Central carbon metabolites in liver of nulliparous female rats (negative-mode LC-MS)

Liver from female rats that had never been pregnant was flash-frozen, milled and extracted in methanol, acetonitrile and water. The extract was analysed by reversed-phase LC-MS in negative ion mode for a small panel of mainly polar metabolites.

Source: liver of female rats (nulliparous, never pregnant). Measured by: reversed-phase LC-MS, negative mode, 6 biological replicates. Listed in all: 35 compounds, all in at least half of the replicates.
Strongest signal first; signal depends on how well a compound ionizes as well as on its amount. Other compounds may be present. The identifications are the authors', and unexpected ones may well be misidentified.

| Rank | Molecule |
| --- | --- |
| 1 | Lactic acid |
| 2 | Glycerol 3-phosphate |
| 3 | Glucose |
| 4 | Phosphate |
| 5 | Glycerophosphoethanolamine |
| 6 | Glucose 6-phosphate |
| 7 | Succinic acid |
| 8 | Acetoacetic acid |
| 9 | Sedoheptulose 7-phosphate |
| 10 | Malic acid |
| 11 | Ribose 1-phosphate |
| 12 | Ascorbic acid |
| 13 | Dehydroascorbic acid |
| 14 | Pyrophosphate |
| 15 | Glyceraldehyde 3-phosphate or Dihydroxyacetone phosphate |
| 16 | Phosphoethanolamine |
| 17 | Pyruvic acid |
| 18 | 3-Phosphoerythronic acid |
| 19 | Fumaric acid |
| 20 | Cysteinesulfinic acid |
| 21 | 6-Phosphogluconolactone |
| 22 | 4-Pyridoxic acid |
| 23 | 2-Oxoglutaric acid |
| 24 | threo-3-Hydroxyaspartic acid |
| 25 | Erythrose 4-phosphate |
| 26 | N-Methylethanolamine phosphate |
| 27 | PRPP |
| 28 | Oxaloacetic acid |
| 29 | N-Amidinoaspartic acid |
| 30 | Butyric acid |
| 31 | ADP |
| 32 | 6-Phosphogluconic acid |
| 33 | Fructose 1,6-bisphosphate |
| 34 | Oxalosuccinic acid |
| 35 | 3-Phosphonooxypyruvic acid |

The panel covers glycolysis, the pentose phosphate pathway, the TCA cycle and phospholipid head groups, so it is not a full survey of liver metabolites. Lactate levels in tissue can rise between death and freezing through continued glycolysis.